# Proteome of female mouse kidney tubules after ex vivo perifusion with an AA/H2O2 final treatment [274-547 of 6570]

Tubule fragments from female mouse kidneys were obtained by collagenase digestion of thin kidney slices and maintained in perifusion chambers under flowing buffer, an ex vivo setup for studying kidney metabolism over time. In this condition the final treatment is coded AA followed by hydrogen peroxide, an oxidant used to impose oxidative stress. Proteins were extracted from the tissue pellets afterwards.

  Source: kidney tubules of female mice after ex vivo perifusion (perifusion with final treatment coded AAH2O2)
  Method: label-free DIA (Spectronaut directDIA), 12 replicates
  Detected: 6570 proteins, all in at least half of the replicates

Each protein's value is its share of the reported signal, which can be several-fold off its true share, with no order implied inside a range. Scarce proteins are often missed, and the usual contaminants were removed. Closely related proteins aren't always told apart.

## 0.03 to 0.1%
  sn-1-specific diacylglycerol lipase ABHD11 (Abhd11)
  Acyl-CoA dehydrogenase family member 11 (Acad11)
  Acyl-Coenzyme A dehydrogenase family, member 12 (Acad12)
  Isobutyryl-CoA dehydrogenase, mitochondrial (Acad8)
  Complex I assembly factor ACAD9, mitochondrial (Acad9)
  Acyl-coenzyme A thioesterase 13 (Acot13)
  Alpha-actinin-4 (Actn4)
  Alcohol dehydrogenase class-3 (Adh5)
  Alanine--glyoxylate aminotransferase 2, mitochondrial (Agxt2)
  Adenosylhomocysteinase (Ahcy)
  Apoptosis-inducing factor 1, mitochondrial (Aifm1)
  Aldo-keto reductase family 1 member B1 (Akr1b1)
  Mitochondrial 10-formyltetrahydrofolate dehydrogenase (Aldh1l2)
  Succinate-semialdehyde dehydrogenase, mitochondrial (Aldh5a1)
  Alpha-aminoadipic semialdehyde dehydrogenase (Aldh7a1)
  Alpha-methylacyl-CoA racemase (Amacr)
  Annexin A6 (Anxa6)
  AP-2 complex subunit alpha-2 (Ap2a2)
  ADP-ribosylation factor 4 (Arf4)
  Actin-related protein 2/3 complex subunit 2 (Arpc2)
  Actin-related protein 2/3 complex subunit 3 (Arpc3)
  ATPase family AAA domain-containing protein 3A (Atad3a)
  Copper transport protein ATOX1 (Atox1)
  Sodium/potassium-transporting ATPase subunit beta-1 (Atp1b1)
  ATP synthase F(0) complex subunit g, mitochondrial (Atp5mg)
  ATP synthase F(0) complex subunit j, mitochondrial (Atp5mj)
  ATP synthase F(0) complex subunit k, mitochondrial (Atp5mk)
  V-type proton ATPase subunit B, brain isoform (Atp6v1b2)
  V-type proton ATPase subunit C 1 (Atp6v1c1)
  V-type proton ATPase subunit D (Atp6v1d)
  V-type proton ATPase subunit G 1 (Atp6v1g1)
  V-type proton ATPase subunit H (Atp6v1h)
  Branched-chain-amino-acid aminotransferase, mitochondrial (Bcat2)
  2-oxoisovalerate dehydrogenase subunit alpha, mitochondrial (Bckdha)
  Dehydrogenase/reductase SDR family member 6 (Bdh2)
  Carbonic anhydrase 12 (Ca12)
  Carbonic anhydrase 14 (Ca14)
  Calreticulin (Calr)
  Cullin-associated NEDD8-dissociated protein 1 (Cand1)
  F-actin-capping protein subunit beta (Capzb)
  Caspase-7 (Casp7)
  Chromobox protein homolog 6 (Cbx6)
  T-complex protein 1 subunit gamma (Cct3)
  CDGSH iron-sulfur domain-containing protein 1 (Cisd1)
  Creatine kinase U-type, mitochondrial (Ckmt1)
  Chloride intracellular channel protein 1 (Clic1)
  Chloride intracellular channel protein 4 (Clic4)
  Clathrin light chain A (Clta)
  Clathrin heavy chain 1 (Cltc)
  Cytosolic non-specific dipeptidase (Cndp2)
  Bifunctional coenzyme A synthase (Coasy)
  Collagen alpha-2(IV) chain (Col4a2)
  Lambda-crystallin homolog (Cryl1)
  Quinone oxidoreductase (Cryz)
  Quinone oxidoreductase-like protein 2 (Cryzl2)
  Citrate synthase, mitochondrial (Cs)
  Cathepsin D (Ctsd)
  Cathepsin Z (Ctsz)
  Cubilin (Cubn)
  Cytochrome b5 (Cyb5a)
  NADH-cytochrome b5 reductase 3 (Cyb5r3)
  Cytochrome P450 4B1 (Cyp4b1)
  Disabled homolog 2 (Dab2)
  D-amino-acid oxidase (Dao)
  L-xylulose reductase (Dcxr)
  N(G),N(G)-dimethylarginine dimethylaminohydrolase 1 (Ddah1)
  D-glutamate cyclase, mitochondrial (Dglucy)
  Dipeptidyl peptidase 4 (Dpp4)
  Delta(3,5)-Delta(2,4)-dienoyl-CoA isomerase, mitochondrial (Ech1)
  Peroxisomal bifunctional enzyme (Ehhadh)
  Alpha-enolase (Eno1)
  Glutamyl aminopeptidase (Enpep)
  S-formylglutathione hydrolase (Esd)
  Exocyst complex component 7 (Exoc7)
  Fatty acid-binding protein, heart (Fabp3)
  Oxaloacetate tautomerase FAHD1, mitochondrial (Fahd1)
  Oxaloacetate tautomerase Fahd2a, mitochondrial (Fahd2a)
  Fructose-1,6-bisphosphatase 1 (Fbp1)
  Adrenodoxin, mitochondrial (Fdx1)
  Filamin-B (Flnb)
  Formin-like protein 2 (Fmnl2)
  Ferritin heavy chain (Fth1)
  Ferritin light chain 1 (Ftl1)
  Neutral alpha-glucosidase AB (Ganab)
  Glycine amidinotransferase, mitochondrial (Gatm)
  Glutaryl-CoA dehydrogenase, mitochondrial (Gcdh)
  Glutathione hydrolase 1 proenzyme (Ggt1)
  Glutaminase kidney isoform, mitochondrial (Gls)
  Solute carrier family 35 member A4 (Gm58354)
  Guanine nucleotide-binding protein G(I)/G(S)/G(O) subunit gamma-12 (Gng12)
  Aspartate aminotransferase, cytoplasmic (Got1)
  Glycerol-3-phosphate dehydrogenase 1-like protein (Gpd1l)
  Glucose-6-phosphate isomerase (Gpi)
  GrpE protein homolog 1, mitochondrial (Grpel1)
  Gelsolin (Gsn)
  Glutathione S-transferase A4 (Gsta4)
  Histone H1.2 (H1-2)
  Histone H2A.Z (H2az1/H2az2)
  Hydroxyacylglutathione hydrolase, mitochondrial (Hagh)
  2-Hydroxyacid oxidase 2 (Hao2)
  HEAT repeat-containing protein 1 (Heatr1)
  Homogentisate 1,2-dioxygenase (Hgd)
  Adenosine 5'-monophosphoramidase HINT1 (Hint1)
  Hexokinase-1 (Hk1)
  Hydroxymethylglutaryl-CoA lyase, mitochondrial (Hmgcl)
  Heterogeneous nuclear ribonucleoprotein A3 (Hnrnpa3)
  Heterogeneous nuclear ribonucleoprotein U (Hnrnpu)
  4-hydroxy-2-oxoglutarate aldolase, mitochondrial (Hoga1)
  11-beta-hydroxysteroid dehydrogenase type 2 (Hsd11b2)
  (3R)-3-hydroxyacyl-CoA dehydrogenase (Hsd17b8)
  NADPH-dependent 3-keto-steroid reductase Hsd3b4 (Hsd3b4)
  Hydroxysteroid dehydrogenase-like protein 2 (Hsdl2)
  Heat shock protein HSP 90-alpha (Hsp90aa1)
  Isocitrate dehydrogenase (Idh3b)
  Integrin alpha-6 (Itga6)
  Integrin beta-1 (Itgb1)
  Kynurenine 3-monooxygenase (Kmo)
  Keratin, type I cytoskeletal 19 (Krt19)
  Laminin subunit alpha-5 (Lama5)
  Laminin subunit beta-2 (Lamb2)
  Laminin subunit gamma-1 (Lamc1)
  Cytosol aminopeptidase (Lap3)
  LIM and SH3 domain protein 1 (Lasp1)
  Prelamin-A/C (Lmna)
  Lamin-B1 (Lmnb1)
  Alpha-2-macroglobulin receptor-associated protein (Lrpap1)
  Leucine-rich PPR motif-containing protein, mitochondrial (Lrpprc)
  Acyl-protein thioesterase 1 (Lypla1)
  Lysophospholipase-like protein 1 (Lyplal1)
  Lysozyme C-2 (Lyz2)
  Core histone macro-H2A.1 (Macroh2a1)
  Microtubule-associated protein tau (Mapt)
  Inositol oxygenase (Miox)
  Mitochondrial pyruvate carrier 2 (Mpc2)
  Mitochondrial peptide methionine sulfoxide reductase (Msra)
  Mitochondrial carrier homolog 2 (Mtch2)
  Myosin-10 (Myh10)
  Myosin light polypeptide 6 (Myl6)
  Unconventional myosin-VI (Myo6)
  F-box only protein 50 (Nccrp1)
  NADH dehydrogenase [ubiquinone] 1 alpha subcomplex subunit 3 (Ndufa3)
  NADH dehydrogenase [ubiquinone] 1 beta subcomplex subunit 10 (Ndufb10)
  NADH dehydrogenase [ubiquinone] 1 beta subcomplex subunit 4 (Ndufb4)
  NADH dehydrogenase [ubiquinone] iron-sulfur protein 4, mitochondrial (Ndufs4)
  NADH dehydrogenase [ubiquinone] iron-sulfur protein 5 (Ndufs5)
  NADH dehydrogenase [ubiquinone] iron-sulfur protein 6, mitochondrial (Ndufs6)
  NADH dehydrogenase [ubiquinone] iron-sulfur protein 7, mitochondrial (Ndufs7)
  NADH dehydrogenase [ubiquinone] flavoprotein 3, mitochondrial (Ndufv3)
  NAD(P) transhydrogenase, mitochondrial (Nnt)
  N-acetylneuraminate lyase (Npl)
  Nucleophosmin (Npm1)
  Nucleobindin-1 (Nucb1)
  Acyl-coenzyme A diphosphatase NUDT19 (Nudt19)
  Dynamin-like GTPase OPA1, mitochondrial (Opa1)
  Pterin-4-alpha-carbinolamine dehydratase (Pcbd1)
  Protein RRP5 homolog (Pdcd11)
  Pyridoxal kinase (Pdxk)
  Phosphoglycerate mutase 1 (Pgam1)
  Phosphoglycerate kinase 1 (Pgk1)
  Membrane-associated progesterone receptor component 1 (Pgrmc1)
  Phosphatidylinositol-binding clathrin assembly protein (Picalm)
  Peroxisomal sarcosine oxidase (Pipox)
  Plastin-3 (Pls3)
  NADPH--cytochrome P450 reductase (Por)
  Inorganic pyrophosphatase 2, mitochondrial (Ppa2)
  Peptidyl-prolyl cis-trans isomerase B (Ppib)
  Peroxiredoxin-6 (Prdx6)
  Glucosidase 2 subunit beta (Prkcsh)
  Prosaposin (Psap)
  Polypyrimidine tract-binding protein 3 (Ptbp3)
  N-acetyltaurine hydrolase (Pter)
  Ester hydrolase C11orf54 homolog (Q91V76)
  Ras-related protein Rab-5B (Rab5b)
  Ras-related protein Rab-5C (Rab5c)
  Ras-related protein Rab-7a (Rab7a)
  Rab-like protein 3 (Rabl3)
  Ras-related C3 botulinum toxin substrate 1 (Rac1)
  GTP-binding nuclear protein Ran (Ran)
  Ras-related protein Rap-1A (Rap1a)
  Retinol dehydrogenase 16 (Rdh16)
  Cis-retinol/3alpha hydroxysterol short-chain dehydrogenase-like protein (Rdh16f2)
  Large ribosomal subunit protein uL16 (Rpl10)
  Large ribosomal subunit protein eL13 (Rpl13)
  Large ribosomal subunit protein eL15 (Rpl15)
  Large ribosomal subunit protein uL22 (Rpl17)
  Large ribosomal subunit protein eL18 (Rpl18)
  Large ribosomal subunit protein eL19 (Rpl19)
  Large ribosomal subunit protein eL22 (Rpl22)
  Large ribosomal subunit protein uL14 (Rpl23)
  Large ribosomal subunit protein uL15 (Rpl27a)
  Large ribosomal subunit protein eL28 (Rpl28)
  Large ribosomal subunit protein uL3 (Rpl3)
  Large ribosomal subunit protein eL31 (Rpl31)
  Large ribosomal subunit protein eL33 (Rpl35a)
  Large ribosomal subunit protein uL4 (Rpl4)
  Large ribosomal subunit protein eL8 (Rpl7a)
  Large ribosomal subunit protein P2 (Rplp2)
  Dolichyl-diphosphooligosaccharide--protein glycosyltransferase subunit 1 (Rpn1)
  Small ribosomal subunit protein uS17 (Rps11)
  Small ribosomal subunit protein uS8 (Rps15a)
  Small ribosomal subunit protein uS9 (Rps16)
  Small ribosomal subunit protein uS13 (Rps18)
  Small ribosomal subunit protein eS19 (Rps19)
  Small ribosomal subunit protein uS3 (Rps3)
  Small ribosomal subunit protein eS1 (Rps3a)
  Small ribosomal subunit protein eS6 (Rps6)
  Small ribosomal subunit protein eS7 (Rps7)
  Small ribosomal subunit protein eS8 (Rps8)
  Small ribosomal subunit protein uS2 (Rpsa)
  Protein S100-G (S100g)
  Sorting and assembly machinery component 50 homolog (Samm50)
  Sterol carrier protein 2 (Scp2)
  Splicing factor, proline- and glutamine-rich (Sfpq)
  Sideroflexin-2 (Sfxn2)
  Solute carrier family 12 member 1 (Slc12a1)
  Solute carrier family 22 member 2 (Slc22a2)
  Tricarboxylate transport protein, mitochondrial (Slc25a1)
  Electrogenic aspartate/glutamate antiporter SLC25A12, mitochondrial (Slc25a12)
  Mitochondrial ornithine transporter 1 (Slc25a15)
  Mitochondrial carnitine/acylcarnitine carrier protein (Slc25a20)
  Sodium-dependent phosphate transport protein 2A (Slc34a1)
  Multidrug and toxin extrusion protein 1 (Slc47a1)
  Sodium-dependent neutral amino acid transporter B(0)AT1 (Slc6a19)
  Sepiapterin reductase (Spr)
  Spectrin alpha chain, non-erythrocytic 1 (Sptan1)
  Sulfide:quinone oxidoreductase, mitochondrial (Sqor)
  Sorcin (Sri)
  Serine/arginine-rich splicing factor 3 (Srsf3)
  Succinate--CoA ligase [ADP/GDP-forming] subunit alpha, mitochondrial (Suclg1)
  Sulfotransferase 1 family member D1 (Sult1d1)
  Sushi domain-containing protein 2 (Susd2)
  Transgelin-2 (Tagln2)
  Transcription factor A, mitochondrial (Tfam)
  Protein-glutamine gamma-glutamyltransferase 2 (Tgm2)
  Mitochondrial import inner membrane translocase subunit Tim9 (Timm9)
  Tubulo-interstitial nephritis antigen (Tinag)
  Tensin-1 (Tns1)
  Tenascin XB (Tnxb)
  Triosephosphate isomerase (Tpi1)
  Tropomyosin 3, related sequence 7 (Tpm3-rs7)
  Tripeptidyl-peptidase 1 (Tpp1)
  Tubulin beta-5 chain (Tubb5)
  Thioredoxin (Txn)
  Thioredoxin domain-containing protein 17 (Txndc17)
  UDP-glucuronosyltransferase 1-2 (Ugt1a2)
  UDP-glucuronosyltransferase 1A7 (Ugt1a7)
  UDP-glucuronosyltransferase 3A2 (Ugt3a2)
  Cytochrome b-c1 complex subunit 6, mitochondrial (Uqcrh)
  Vinculin (Vcl)
  Transitional endoplasmic reticulum ATPase (Vcp)
  Non-selective voltage-gated ion channel VDAC2 (Vdac2)
  Vimentin (Vim)
  von Willebrand factor A domain-containing protein 8 (Vwa8)
  WD repeat-containing protein 1 (Wdr1)
  Xaa-Pro aminopeptidase 1 (Xpnpep1)
  14-3-3 protein beta/alpha (Ywhab)
  14-3-3 protein theta (Ywhaq)

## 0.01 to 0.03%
  Broad substrate specificity ATP-binding cassette transporter ABCG2 (Abcg2)
  Alkaline phosphatase, tissue-nonspecific isozyme (Alpl)
  Collagen alpha-1(VI) chain (Col6a1)
  Cytochrome c oxidase subunit 6A1, mitochondrial (Cox6a1)
  EH domain-containing protein 4 (Ehd4)
  Histone H1.5 (H1-5)
  2-hydroxyacyl-CoA lyase 1 (Hacl1)
  3-hydroxyisobutyryl-CoA hydrolase, mitochondrial (Hibch)
  3-mercaptopyruvate sulfurtransferase (Mpst)
  Bifunctional 3'-phosphoadenosine 5'-phosphosulfate synthase 2 (Papss2)
  Poly(rC)-binding protein 2 (Pcbp2)
  Pyruvate dehydrogenase protein X component, mitochondrial (Pdhx)
  Thioredoxin-dependent peroxide reductase, mitochondrial (Prdx3)
  Large ribosomal subunit protein uL30 (Rpl7)
  Reticulon-3 (Rtn3)
  Mitochondrial import inner membrane translocase subunit TIM44 (Timm44)
  Heat shock protein 75 kDa, mitochondrial (Trap1)